Title: Oryza sativa GDH2 (Glutamate dehydrogenase 2, mitochondrial)

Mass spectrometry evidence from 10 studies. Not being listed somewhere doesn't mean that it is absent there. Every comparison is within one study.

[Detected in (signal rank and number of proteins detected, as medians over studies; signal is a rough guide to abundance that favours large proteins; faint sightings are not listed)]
* seedling	no. 270 of 4200 (1 study)
* seed	no. 440 of 6000 (1 study)
* leaf	no. 550 of 6800 (6 studies, 440 to 5600)
* leaf (Oryza sativa with Magnaporthe oryzae)	no. 450 of 2300 (1 study)
* shoot (Oryza sativa with Rhizoctonia solani)	no. 960 of 4300 (1 study)
* shoot	no. 970 of 4300 (1 study)
* anther	no. 750 of 1700 (1 study)
* cultured cells	no. 1100 of 1900 (1 study)